**Bos taurus ATP13A4, Cation-transporting ATPase**

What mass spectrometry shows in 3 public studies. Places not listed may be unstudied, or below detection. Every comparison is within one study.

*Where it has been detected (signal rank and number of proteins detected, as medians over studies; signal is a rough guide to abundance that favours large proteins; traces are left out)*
sour cream (microbial community with Bos taurus) [no. 120 of 400 (1 study)]
milk (Bos mutus with Bos taurus) [no. 150 of 410 (1 study)]
milk [no. 200 of 410 (1 study)]

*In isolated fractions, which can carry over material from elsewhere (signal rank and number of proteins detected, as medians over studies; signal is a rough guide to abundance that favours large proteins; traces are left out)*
milk, extracellular vesicles [no. 58 of 500 (1 study)]